# CAMPLR22A2D_LOCUS1416 (Genome assembly chromosome: II) in Triticum aestivum

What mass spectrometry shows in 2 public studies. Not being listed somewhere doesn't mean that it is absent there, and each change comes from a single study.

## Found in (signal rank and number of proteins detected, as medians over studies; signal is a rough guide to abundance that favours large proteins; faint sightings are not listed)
root	#910 of 6100 (1 study)
leaf	#750 of 4100 (1 study)

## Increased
drought (20% PEG-6000, 8 days) vs control [leaves of hydroponically grown wheat seedlings (cultivar Leningradskaya 6)]: 1.6x (n=3)